PF3D7_1355700, protein-serine/threonine phosphatase in Plasmodium falciparum

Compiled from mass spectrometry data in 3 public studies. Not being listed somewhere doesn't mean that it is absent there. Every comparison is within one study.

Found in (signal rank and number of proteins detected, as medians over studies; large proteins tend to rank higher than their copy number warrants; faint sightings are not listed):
gametocytes — rank 870 of 4300 (1 study)
asexual blood stage (Plasmodium falciparum with Homo sapiens) — rank 1200 of 5900 (1 study)
cultured cells — rank 1400 of 3800 (2 studies, 1300 to 1500)